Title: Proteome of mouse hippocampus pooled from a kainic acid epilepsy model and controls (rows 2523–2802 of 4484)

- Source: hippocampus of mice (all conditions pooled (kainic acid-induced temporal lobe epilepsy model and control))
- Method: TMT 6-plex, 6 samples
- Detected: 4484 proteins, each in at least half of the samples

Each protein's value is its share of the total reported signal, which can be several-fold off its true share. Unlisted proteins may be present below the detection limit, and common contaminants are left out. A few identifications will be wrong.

Rank,Symbol,Protein id,Protein,Share (ppm)
2523,Camsap2,Q8C1B1,Calmodulin-regulated spectrin-associated protein 2,73
2524,Arglu1,Q3UL36,Arginine and glutamate-rich protein 1,73
2525,Mapk3,Q63844,Mitogen-activated protein kinase 3,73
2526,Rab9b,Q8BHH2,Ras-related protein Rab-9B,73
2527,Tesc,Q9JKL5,Calcineurin B homologous protein 3,73
2528,Gfpt1,P47856,Glutamine--fructose-6-phosphate aminotransferase [isomerizing] 1,73
2529,Map1lc3a,Q91VR7,Microtubule-associated protein 1 light chain 3 alpha,73
2530,Hsdl2,Q2TPA8,Hydroxysteroid dehydrogenase-like protein 2,73
2531,Manf,Q9CXI5,Mesencephalic astrocyte-derived neurotrophic factor,73
2532,Cdh11,P55288,Cadherin-11,72
2533,Diras1,Q91Z61,GTP-binding protein Di-Ras1,72
2534,Pgrmc2,Q80UU9,Membrane-associated progesterone receptor component 2,72
2535,Maea,Q4VC33,E3 ubiquitin-protein transferase MAEA,72
2536,Slc7a10,P63115,Asc-type amino acid transporter 1,72
2537,Rae1,Q8C570,mRNA export factor,72
2538,Mlc1,Q8VHK5,Membrane protein MLC1,72
2539,Slc4a8,Q8JZR6,Electroneutral sodium bicarbonate exchanger 1,72
2540,Abca2,P41234,ATP-binding cassette sub-family A member 2,72
2541,Ranbp2,Q9ERU9,E3 SUMO-protein ligase RanBP2,72
2542,Dhodh,O35435,"Dihydroorotate dehydrogenase (quinone), mitochondrial",72
2543,Slc39a10,Q6P5F6,Zinc transporter ZIP10,72
2544,Crtac1,Q8R555,Cartilage acidic protein 1,72
2545,Lancl1,O89112,Glutathione S-transferase LANCL1,72
2546,Vps33a,Q9D2N9,Vacuolar protein sorting-associated protein 33A,71
2547,Arl2,Q9D0J4,ADP-ribosylation factor-like protein 2,71
2548,Ppp2r2d,Q925E7,Serine/threonine-protein phosphatase 2A 55 kDa regulatory subunit B delta isoform,71
2549,Prkci,Q62074,Protein kinase C iota type,71
2550,Dgkb,Q6NS52,Diacylglycerol kinase beta,71
2551,Gtf2i,Q9ESZ8,General transcription factor II-I,71
2552,Mast3,Q3U214,Microtubule-associated serine/threonine-protein kinase 3,71
2553,Atp5f1d,Q9D3D9,"ATP synthase F(1) complex subunit delta, mitochondrial",71
2554,Cpne4,Q8BLR2,Copine-4,71
2555,Scg5,P12961,Neuroendocrine protein 7B2,71
2556,Ptgr2,Q8VDQ1,Prostaglandin reductase 2,71
2557,Camkk1,Q8VBY2,Calcium/calmodulin-dependent protein kinase kinase 1,71
2558,Tnfaip8,Q921Z5,Tumor necrosis factor alpha-induced protein 8,70
2559,Coro6,Q920M5,Coronin-6,70
2560,Efr3a,Q8BG67,Protein EFR3 homolog A,70
2561,Zfr,O88532,Zinc finger RNA-binding protein,70
2562,Hcn1,O88704,Potassium/sodium hyperpolarization-activated cyclic nucleotide-gated channel 1,70
2563,Glrb,P48168,Glycine receptor subunit beta,70
2564,Rimbp2,Q80U40,RIMS-binding protein 2,70
2565,Pnck,Q9QYK9,Calcium/calmodulin-dependent protein kinase type 1B,70
2566,Mrps25,Q9D125,Small ribosomal subunit protein mS25,70
2567,Rdh14,Q9ERI6,Retinol dehydrogenase 14,70
2568,Coro2a,Q8C0P5,Coronin-2A,70
2569,Mrps6,P58064,Small ribosomal subunit protein bS6m,70
2570,Dazap1,Q9JII5,DAZ-associated protein 1,70
2571,Gpt,Q8QZR5,Alanine aminotransferase 1,70
2572,C1qc,Q02105,Complement C1q subcomponent subunit C,70
2573,Ramac,Q9CQY2,RNA guanine-N7 methyltransferase activating subunit,70
2574,Stx4,P70452,Syntaxin-4,70
2575,Lamp1,P11438,Lysosome-associated membrane glycoprotein 1,70
2576,Mia3,Q8BI84,Transport and Golgi organization protein 1 homolog,70
2577,Serpinh1,P19324,Serpin H1,70
2578,Tex2,Q6ZPJ0,Testis-expressed protein 2,69
2579,Get3,O54984,ATPase GET3,69
2580,Tcp11l1,Q8BTG3,T-complex protein 11-like protein 1,69
2581,Agpat1,O35083,1-acyl-sn-glycerol-3-phosphate acyltransferase alpha,69
2582,Me2,Q99KE1,"NAD-dependent malic enzyme, mitochondrial",69
2583,Habp4,Q9JKS5,Intracellular hyaluronan-binding protein 4,69
2584,Serpina1d,Q00897,Alpha-1-antitrypsin 1-4,69
2585,Epb41,P48193,Protein 4.1,69
2586,Atg3,Q9CPX6,Ubiquitin-like-conjugating enzyme ATG3,69
2587,Purg,Q8R4E6,Purine-rich element-binding protein gamma,69
2588,Rgs6,Q9Z2H2,Regulator of G-protein signaling 6,69
2589,Pgs1,Q8BHF7,"CDP-diacylglycerol--glycerol-3-phosphate 3-phosphatidyltransferase, mitochondrial",69
2590,Ighg2b,P01867,Immunoglobulin heavy constant gamma 2B,68
2591,Emc7,Q9EP72,Endoplasmic reticulum membrane protein complex subunit 7,68
2592,Suox,Q8R086,"Sulfite oxidase, mitochondrial",68
2593,Tp53bp1,P70399,TP53-binding protein 1,68
2594,Rfk,Q8CFV9,Riboflavin kinase,68
2595,S100a9,P31725,Protein S100-A9,68
2596,Kcnc3,Q63959,Voltage-gated potassium channel KCNC3,68
2597,Tigar,Q8BZA9,"Fructose-2,6-bisphosphatase TIGAR",68
2598,Sepsecs,Q6P6M7,O-phosphoseryl-tRNA(Sec) selenium transferase,68
2599,Psme3,P61290,Proteasome activator complex subunit 3,68
2600,Tbrg4,Q91YM4,FAST kinase domain-containing protein 4,68
2601,Ap2s1,P62743,AP-2 complex subunit sigma,68
2602,Lamtor5,Q9D1L9,Ragulator complex protein LAMTOR5,68
2603,Kctd4,Q9D7X1,BTB/POZ domain-containing protein KCTD4,67
2604,Mtpn,P62774,Myotrophin,67
2605,Dnal1,Q05A62,Dynein axonemal light chain 1,67
2606,Umps,P13439,Uridine 5'-monophosphate synthase,67
2607,Cpne9,Q1RLL3,Copine-9,67
2608,Pex14,Q9R0A0,Peroxisomal membrane protein PEX14,67
2609,Arpc1b,Q9WV32,Actin-related protein 2/3 complex subunit 1B,67
2610,Usp11,Q99K46,Ubiquitin carboxyl-terminal hydrolase 11,67
2611,As3mt,Q91WU5,Arsenite methyltransferase,67
2612,F3,P20352,Tissue factor,67
2613,Fmn2,Q9JL04,Formin-2,67
2614,Wwp1,Q8BZZ3,NEDD4-like E3 ubiquitin-protein ligase WWP1,67
2615,Inpp5j,P59644,"Phosphatidylinositol 4,5-bisphosphate 5-phosphatase A",67
2616,Comtd1,Q8BIG7,Catechol O-methyltransferase domain-containing protein 1,67
2617,Ube2v1,Q9CZY3,Ubiquitin-conjugating enzyme E2 variant 1,67
2618,Lztfl1,Q9JHQ5,Leucine zipper transcription factor-like protein 1,66
2619,Inf2,Q0GNC1,Inverted formin-2,66
2620,Fgf1,P61148,Fibroblast growth factor 1,66
2621,Lama1,P19137,Laminin subunit alpha-1,66
2622,Mast1,Q9R1L5,Microtubule-associated serine/threonine-protein kinase 1,66
2623,Mta1/Mta3,Q8K4B0,Metastasis-associated protein MTA1,66
2624,Rap2a,Q80ZJ1,Ras-related protein Rap-2a,66
2625,Tpp1,O89023,Tripeptidyl-peptidase 1,66
2626,Magi1,Q6RHR9,"Membrane-associated guanylate kinase, WW and PDZ domain-containing protein 1",66
2627,Tmem132a,Q922P8,Transmembrane protein 132A,66
2628,Nudt9,Q8BVU5,"ADP-ribose pyrophosphatase, mitochondrial",66
2629,Gatd1,Q8BFQ8,Glutamine amidotransferase-like class 1 domain-containing protein 1,66
2630,Rgs20,Q9QZB1,Regulator of G-protein signaling 20,66
2631,Akt3,Q9WUA6,RAC-gamma serine/threonine-protein kinase,66
2632,Wasf3,Q8VHI6,Actin-binding protein WASF3,66
2633,Tbc1d10a,P58802,TBC1 domain family member 10A,66
2634,Celf1,P28659,CUGBP Elav-like family member 1,66
2635,Clmn,Q8C5W0,Calmin,66
2636,Hypk,Q9CR41,Huntingtin-interacting protein K,66
2637,Nup155,Q99P88,Nuclear pore complex protein Nup155,66
2638,Cpox,P36552,"Oxygen-dependent coproporphyrinogen-III oxidase, mitochondrial",66
2639,Scamp5,Q9JKD3,Secretory carrier-associated membrane protein 5,66
2640,Gpcpd1,Q8C0L9,Glycerophosphocholine phosphodiesterase GPCPD1,66
2641,Wipf3,P0C7L0,WAS/WASL-interacting protein family member 3,66
2642,Atp5mj,P56379,"ATP synthase F(0) complex subunit j, mitochondrial",66
2643,Gstt1,Q64471,Glutathione S-transferase theta-1,65
2644,Ralgapb,Q8BQZ4,Ral GTPase-activating protein subunit beta,65
2645,Pip4p1,Q3TWL2,"Type 1 phosphatidylinositol 4,5-bisphosphate 4-phosphatase",65
2646,Sult4a1,P63046,Sulfotransferase 4A1,65
2647,Gclc,P97494,Glutamate--cysteine ligase catalytic subunit,65
2648,Ppp1r12a,Q9DBR7,Protein phosphatase 1 regulatory subunit 12A,65
2649,Ralgapa1,Q6GYP7,Ral GTPase-activating protein subunit alpha-1,65
2650,Fmnl1,Q9JL26,Formin-like protein 1,65
2651,Ndufb8,Q9D6J5,"NADH dehydrogenase [ubiquinone] 1 beta subcomplex subunit 8, mitochondrial",65
2652,Gjc3,Q921C1,Gap junction gamma-3 protein,65
2653,Sf3a2,Q62203,Splicing factor 3A subunit 2,65
2654,Fundc2,Q9D6K8,FUN14 domain-containing protein 2,65
2655,Seh1l,Q8R2U0,Nucleoporin SEH1,65
2656,Pak2,Q8CIN4,Serine/threonine-protein kinase PAK 2,65
2657,Tomm40l,Q9CZR3,Mitochondrial import receptor subunit TOM40B,65
2658,Sumo1,P63166,Small ubiquitin-related modifier 1,65
2659,Eif3k,Q9DBZ5,Eukaryotic translation initiation factor 3 subunit K,65
2660,Rgs17,Q9QZB0,Regulator of G-protein signaling 17,65
2661,Cisd2,Q9CQB5,CDGSH iron-sulfur domain-containing protein 2,65
2662,Q8C3W1,Q8C3W1,Uncharacterized protein C1orf198 homolog,65
2663,Gipc1,Q9Z0G0,PDZ domain-containing protein GIPC1,65
2664,Hsbp1,Q9CQZ1,Heat shock factor-binding protein 1,65
2665,H1-2,P15864,Histone H1.2,64
2666,Gabrb2,P63137,Gamma-aminobutyric acid receptor subunit beta-2,64
2667,Mpz,P27573,Myelin protein P0,64
2668,Rps7,P62082,Small ribosomal subunit protein eS7,64
2669,Rundc3a,O08576,RUN domain-containing protein 3A,64
2670,Ccdc92,Q8VDN4,Coiled-coil domain-containing protein 92,64
2671,Vps16,Q920Q4,Vacuolar protein sorting-associated protein 16 homolog,64
2672,Naa25,Q8BWZ3,"N-alpha-acetyltransferase 25, NatB auxiliary subunit",64
2673,Snrpn/Snrpb,P63163,Small nuclear ribonucleoprotein-associated protein N,64
2674,Pcnp,Q6P8I4,PEST proteolytic signal-containing nuclear protein,64
2675,Msi2,Q920Q6,RNA-binding protein Musashi homolog 2,64
2676,Rp2,Q9EPK2,Protein XRP2,64
2677,Sema4d,O09126,Semaphorin-4D,64
2678,Atat1,Q8K341,Alpha-tubulin N-acetyltransferase 1,64
2679,Dnaja4,Q9JMC3,DnaJ homolog subfamily A member 4,64
2680,Ctbp2,P56546,C-terminal-binding protein 2,64
2681,Cd34,Q64314,Hematopoietic progenitor cell antigen CD34,64
2682,Mvk,Q9R008,Mevalonate kinase,64
2683,Ndel1,Q9ERR1,Nuclear distribution protein nudE-like 1,64
2684,Ctnnbl1,Q9CWL8,Beta-catenin-like protein 1,64
2685,Gde1,Q9JL56,Glycerophosphodiester phosphodiesterase 1,64
2686,Acy1,Q99JW2,Aminoacylase-1,64
2687,Sar1b,Q9CQC9,Small COPII coat GTPase SAR1B,63
2688,Ttc19,Q8CC21,"Tetratricopeptide repeat protein 19, mitochondrial",63
2689,Mboat7,Q8CHK3,Membrane-bound acylglycerophosphatidylinositol O-acyltransferase MBOAT7,63
2690,Dglucy,Q8BH86,"D-glutamate cyclase, mitochondrial",63
2691,Adcy5,P84309,Adenylate cyclase type 5,63
2692,Srprb,P47758,Signal recognition particle receptor subunit beta,63
2693,Vamp7,P70280,Vesicle-associated membrane protein 7,63
2694,Ttyh1,Q9D3A9,Protein tweety homolog 1,63
2695,Acot2,Q9QYR9,"Acyl-coenzyme A thioesterase 2, mitochondrial",63
2696,Mrpl11,Q9CQF0,Large ribosomal subunit protein uL11m,63
2697,Eml4,Q3UMY5,Echinoderm microtubule-associated protein-like 4,63
2698,Ero1a,Q8R180,ERO1-like protein alpha,63
2699,Smarca5/Smarca1,Q91ZW3,SWI/SNF-related matrix-associated actin-dependent regulator of chromatin subfamily A member 5,63
2700,Hebp1,Q9R257,Heme-binding protein 1,63
2701,Atp5mk,Q78IK2,"ATP synthase F(0) complex subunit k, mitochondrial",63
2702,Itih3,Q61704,Inter-alpha-trypsin inhibitor heavy chain H3,63
2703,Phospho1,Q8R2H9,Phosphoethanolamine/phosphocholine phosphatase,63
2704,Itsn2,Q9Z0R6,Intersectin-2,62
2705,Ggps1,Q9WTN0,Geranylgeranyl pyrophosphate synthase,62
2706,Adprs,Q8CG72,ADP-ribosylhydrolase ARH3,62
2707,Zdhhc17,Q80TN5,Palmitoyltransferase ZDHHC17,62
2708,Nat14,Q8BVG8,Probable N-acetyltransferase 14,62
2709,Arfgap2,Q99K28,ADP-ribosylation factor GTPase-activating protein 2,62
2710,Slc7a14,Q8BXR1,Solute carrier family 7 member 14,62
2711,Dctn5,Q9QZB9,Dynactin subunit 5,62
2712,Hnrnph2,P70333,Heterogeneous nuclear ribonucleoprotein H2,62
2713,Fxyd7,P59648,FXYD domain-containing ion transport regulator 7,62
2714,Tanc2,A2A690,Protein TANC2,62
2715,Scn1b,P97952,Sodium channel regulatory subunit beta-1,62
2716,Pcid2,Q8BFV2,PCI domain-containing protein 2,62
2717,Mecr,Q9DCS3,"Enoyl-[acyl-carrier-protein] reductase, mitochondrial",62
2718,Acsl4,Q9QUJ7,Long-chain-fatty-acid--CoA ligase 4,62
2719,Slc39a6,Q8C145,Zinc transporter ZIP6,62
2720,Wdr44,Q6NVE8,WD repeat-containing protein 44,61
2721,Mtrex,Q9CZU3,Exosome RNA helicase MTR4,61
2722,Pts,Q9R1Z7,6-pyruvoyl tetrahydrobiopterin synthase,61
2723,Ddi2,A2ADY9,Protein DDI1 homolog 2,61
2724,Tmem163,Q8C996,Transmembrane protein 163,61
2725,Sarm1,Q6PDS3,NAD(+) hydrolase SARM1,61
2726,Cds1,P98191,Phosphatidate cytidylyltransferase 1,61
2727,Cops8,Q8VBV7,COP9 signalosome complex subunit 8,61
2728,Oscp1,Q8BHW2,Protein OSCP1,61
2729,Exoc8,Q6PGF7,Exocyst complex component 8,61
2730,Bckdk,O55028,Branched-chain alpha-ketoacid dehydrogenase kinase,61
2731,Lemd3,Q9WU40,Inner nuclear membrane protein Man1,61
2732,Sdr39u1,Q5M8N4,Epimerase family protein SDR39U1,61
2733,Ankfy1,Q810B6,Rabankyrin-5,61
2734,Wipi2,Q80W47,WD repeat domain phosphoinositide-interacting protein 2,61
2735,Il6st,Q00560,Interleukin-6 receptor subunit beta,61
2736,Qki,Q9QYS9,KH domain-containing RNA-binding protein QKI,61
2737,Scrg1,O88745,Scrapie-responsive protein 1,61
2738,Pdcl3,Q8BVF2,Phosducin-like protein 3,61
2739,Anp32b,Q9EST5,Acidic leucine-rich nuclear phosphoprotein 32 family member B,61
2740,C2cd5,Q7TPS5,C2 domain-containing protein 5,60
2741,Akt1,P31750,RAC-alpha serine/threonine-protein kinase,60
2742,Wdr20,Q9D5R2,WD repeat-containing protein 20,60
2743,Ptprj,Q64455,Receptor-type tyrosine-protein phosphatase eta,60
2744,Ptges2,Q8BWM0,Prostaglandin E synthase 2,60
2745,Pcsk1,P63239,Neuroendocrine convertase 1,60
2746,Dock7,Q8R1A4,Dedicator of cytokinesis protein 7,60
2747,Pdap1,Q3UHX2,28 kDa heat- and acid-stable phosphoprotein,60
2748,Rnf114,Q9ET26,E3 ubiquitin-protein ligase RNF114,60
2749,Eif5b,Q05D44,Eukaryotic translation initiation factor 5B,60
2750,Sort1,Q6PHU5,Sortilin,60
2751,Lxn,P70202,Latexin,60
2752,Ppp2r5b,Q6PD28,Serine/threonine-protein phosphatase 2A 56 kDa regulatory subunit beta isoform,60
2753,Babam2,Q8K3W0,BRISC and BRCA1-A complex member 2,60
2754,Tmem143,Q8VD26,Transmembrane protein 143,60
2755,Rras2,P62071,Ras-related protein R-Ras2,60
2756,Ttc38,A3KMP2,Tetratricopeptide repeat protein 38,60
2757,Ralbp1,Q62172,RalA-binding protein 1,60
2758,Uap1,Q91YN5,UDP-N-acetylhexosamine pyrophosphorylase,60
2759,Pbrm1,Q8BSQ9,Protein polybromo-1,60
2760,Eps8l2,Q99K30,Epidermal growth factor receptor kinase substrate 8-like protein 2,60
2761,Kifbp,Q6ZPU9,KIF-binding protein,59
2762,Gclm,O09172,Glutamate--cysteine ligase regulatory subunit,59
2763,Dr1,Q91WV0,Protein Dr1,59
2764,Cox5a,P12787,"Cytochrome c oxidase subunit 5A, mitochondrial",59
2765,Rpl21,O09167,Large ribosomal subunit protein eL21,59
2766,Ubxn2b,Q0KL01,UBX domain-containing protein 2B,59
2767,Oxa1l,Q8BGA9,Mitochondrial inner membrane protein OXA1L,59
2768,Akr1b7,P21300,Aldo-keto reductase family 1 member B7,59
2769,Apba1,B2RUJ5,Amyloid-beta A4 precursor protein-binding family A member 1,59
2770,Srsf6,Q3TWW8,Serine/arginine-rich splicing factor 6,59
2771,Maged1,Q9QYH6,Melanoma-associated antigen D1,59
2772,Arnt2,Q61324,Aryl hydrocarbon receptor nuclear translocator 2,59
2773,Selenow,P63300,Selenoprotein W,59
2774,Isca1,Q9D924,"Iron-sulfur cluster assembly 1 homolog, mitochondrial",59
2775,Hscb,Q8K3A0,Iron-sulfur cluster co-chaperone protein HscB,59
2776,Stk38l,Q7TSE6,Serine/threonine-protein kinase 38-like,59
2777,Nova1,Q9JKN6,RNA-binding protein Nova-1,59
2778,Atg5,Q99J83,Autophagy protein 5,59
2779,Ppp6r3,Q922D4,Serine/threonine-protein phosphatase 6 regulatory subunit 3,59
2780,Mmab,Q9D273,Corrinoid adenosyltransferase MMAB,58
2781,Hax1,O35387,HCLS1-associated protein X-1,58
2782,Rps17,P63276,Small ribosomal subunit protein eS17,58
2783,Pgbd5,D3YZI9,PiggyBac transposable element-derived protein 5,58
2784,Cox6a1,P43024,"Cytochrome c oxidase subunit 6A1, mitochondrial",58
2785,Lclat1,Q3UN02,Lysocardiolipin acyltransferase 1,58
2786,C9orf72,Q6DFW0,Guanine nucleotide exchange factor C9orf72 homolog,58
2787,Mrps26,Q80ZS3,Small ribosomal subunit protein mS26,58
2788,Mocs3,A2BDX3,Adenylyltransferase and sulfurtransferase MOCS3,58
2789,Hars2,Q99KK9,"Histidine--tRNA ligase, mitochondrial",58
2790,Scarb2,O35114,Lysosome membrane protein 2,58
2791,Nfix,P70257,Nuclear factor 1 X-type,58
2792,Efl1,Q8C0D5,Elongation factor-like GTPase 1,58
2793,Brcc3,P46737,Lys-63-specific deubiquitinase BRCC36,58
2794,Ptprf,A2A8L5,Receptor-type tyrosine-protein phosphatase F,58
2795,Tmem106b,Q80X71,Transmembrane protein 106B,58
2796,Cnr1,P47746,Cannabinoid receptor 1,58
2797,Gnpda1,O88958,Glucosamine-6-phosphate deaminase 1,58
2798,Rab5b,P61021,Ras-related protein Rab-5B,58
2799,Mdp1,Q9D967,Magnesium-dependent phosphatase 1,58
2800,Tapt1,Q4VBD2,Transmembrane anterior posterior transformation protein 1,58
2801,Rgs10,Q9CQE5,Regulator of G-protein signaling 10,57
2802,Cox17,P56394,Cytochrome c oxidase copper chaperone,57